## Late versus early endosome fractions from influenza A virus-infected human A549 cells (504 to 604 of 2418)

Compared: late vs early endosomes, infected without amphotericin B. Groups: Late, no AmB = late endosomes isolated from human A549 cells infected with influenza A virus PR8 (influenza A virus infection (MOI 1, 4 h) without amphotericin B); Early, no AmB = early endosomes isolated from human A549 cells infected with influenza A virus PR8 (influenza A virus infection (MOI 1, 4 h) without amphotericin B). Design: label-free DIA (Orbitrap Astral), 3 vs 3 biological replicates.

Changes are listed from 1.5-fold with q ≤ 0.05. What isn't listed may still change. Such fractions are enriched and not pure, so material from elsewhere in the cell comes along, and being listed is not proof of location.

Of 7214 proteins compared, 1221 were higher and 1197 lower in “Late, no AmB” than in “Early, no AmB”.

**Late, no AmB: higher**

| Symbol | Fold | Consistent replicates |
| --- | --- | --- |
| COL6A2 | 4-fold | 3/3 |
| ATP6V0C | 4-fold | 3/3 |
| CREG1 | 3.9-fold | 3/3 |
| BORCS5 | 3.9-fold | 3/3 |
| SPRYD7 | 3.9-fold | 3/3 |
| ARL8B | 3.9-fold | 3/3 |
| IGL@ | 3.9-fold | 3/3 |
| PLBD1 | 3.9-fold | 3/3 |
| TMEM63A | 3.9-fold | 3/3 |
| GDPD3 | 3.9-fold | 3/3 |
| NCSTN | 3.9-fold | 3/3 |
| FYCO1 | 3.9-fold | 3/3 |
| B2R5J1 | 3.8-fold | 2/2 |
| TMEM106B | 3.8-fold | 3/3 |
| PLD3 | 3.8-fold | 3/3 |
| MYOM2 | 3.8-fold | 3/3 |
| TOMM40L | 3.8-fold | 3/3 |
| SELENBP1 | 3.8-fold | 3/3 |
| BLOC1S1 | 3.8-fold | 3/3 |
| APOD | 3.8-fold | 3/3 |
| SIDT2 | 3.8-fold | 3/3 |
| SPG11 | 3.8-fold | 3/3 |
| CTXN1 | 3.8-fold | 3/3 |
| IDS | 3.7-fold | 3/3 |
| ATP6V0A1 | 3.7-fold | 3/3 |
| SLC25A21 | 3.7-fold | 3/3 |
| STOM | 3.7-fold | 3/3 |
| ARL8A | 3.7-fold | 3/3 |
| DNAJC5 | 3.7-fold | 3/3 |
| BLOC1S2 | 3.7-fold | 3/3 |
| UMAD1 | 3.7-fold | 3/3 |
| MYL11 | 3.7-fold | 3/3 |
| VDAC2 | 3.6-fold | 3/3 |
| VAC14 | 3.6-fold | 3/3 |
| LYST | 3.6-fold | 3/3 |
| OGN | 3.6-fold | 3/3 |
| C11orf54 | 3.6-fold | 3/3 |
| MOSPD2 | 3.6-fold | 3/3 |
| SYPL1 | 3.6-fold | 3/3 |
| ATP6V1E2 | 3.6-fold | 3/3 |
| BORCS8 | 3.6-fold | 3/3 |
| DLD | 3.6-fold | 3/3 |
| CEACAM6 | 3.6-fold | 3/3 |
| Q59GI5 | 3.6-fold | 3/3 |
| SERPINA3 | 3.6-fold | 3/3 |
| CPQ | 3.6-fold | 3/3 |
| GOT1 | 3.5-fold | 3/3 |
| ACP3 | 3.5-fold | 3/3 |
| ANKRD26 | 3.5-fold | 3/3 |
| NEB | 3.5-fold | 3/3 |

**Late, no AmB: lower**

| Symbol | Fold | Consistent replicates |
| --- | --- | --- |
| BAIAP2L1 | 2.7-fold | 3/3 |
| CNN2 | 2.7-fold | 3/3 |
| NCL | 2.7-fold | 3/3 |
| TM9SF1 | 2.7-fold | 3/3 |
| UST | 2.7-fold | 3/3 |
| ST3GAL2 | 2.7-fold | 3/3 |
| BMP2K | 2.7-fold | 3/3 |
| ACTBL2 | 2.7-fold | 3/3 |
| TANC2 | 2.7-fold | 3/3 |
| RPS26 | 2.7-fold | 3/3 |
| A4GALT | 2.7-fold | 3/3 |
| CAVIN1 | 2.7-fold | 3/3 |
| ECI2 | 2.7-fold | 3/3 |
| PICALM | 2.7-fold | 3/3 |
| RASSF8 | 2.6-fold | 3/3 |
| NF2 | 2.6-fold | 3/3 |
| SNX27 | 2.6-fold | 3/3 |
| CTTN | 2.6-fold | 3/3 |
| PLEKHA5 | 2.6-fold | 3/3 |
| SYNPO | 2.6-fold | 3/3 |
| ST3GAL1 | 2.6-fold | 3/3 |
| CDV3 | 2.6-fold | 3/3 |
| EVA1C | 2.6-fold | 3/3 |
| SRSF5 | 2.6-fold | 3/3 |
| RPS5 | 2.6-fold | 3/3 |
| MTMR2 | 2.6-fold | 3/3 |
| LIMCH1 | 2.6-fold | 3/3 |
| NUMBL | 2.6-fold | 3/3 |
| MYO1E | 2.6-fold | 3/3 |
| DBR1 | 2.6-fold | 3/3 |
| B4GALT4 | 2.6-fold | 3/3 |
| TPRN | 2.6-fold | 3/3 |
| ZDHHC1 | 2.6-fold | 3/3 |
| DOCK10 | 2.6-fold | 3/3 |
| RNFT1 | 2.6-fold | 3/3 |
| KCTD10 | 2.5-fold | 3/3 |
| GOSR1 | 2.5-fold | 3/3 |
| NHSL3 | 2.5-fold | 3/3 |
| PALLD | 2.5-fold | 3/3 |
| ACTB/ACTG1 | 2.5-fold | 3/3 |
| TPST2 | 2.5-fold | 3/3 |
| PEX3 | 2.5-fold | 3/3 |
| FMNL3 | 2.5-fold | 3/3 |
| CRACD | 2.5-fold | 3/3 |
| HOMER3 | 2.5-fold | 3/3 |
| SNX6 | 2.5-fold | 3/3 |
| EXT1 | 2.5-fold | 3/3 |
| CWC25 | 2.5-fold | 3/3 |
| AXIN2 | 2.5-fold | 2/2 |
| AP2M1 | 2.5-fold | 3/3 |
| COG3 | 2.5-fold | 3/3 |